# Chlorocebus sabaeus CLASP1, Cytoplasmic linker associated protein 1

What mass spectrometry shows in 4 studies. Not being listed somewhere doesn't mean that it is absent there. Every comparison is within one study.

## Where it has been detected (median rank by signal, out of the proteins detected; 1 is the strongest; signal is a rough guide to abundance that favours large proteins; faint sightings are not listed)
* COS-7 cells | rank 2000 of 7900 (1 study)
* Vero E6 cells | rank 1600 of 5100 (2 studies, 580 to 2700)
* Vero E6 cells (Chlorocebus sabaeus with Severe acute respiratory syndrome coronavirus 2) | rank 2200 of 4400 (3 studies, 520 to 2500)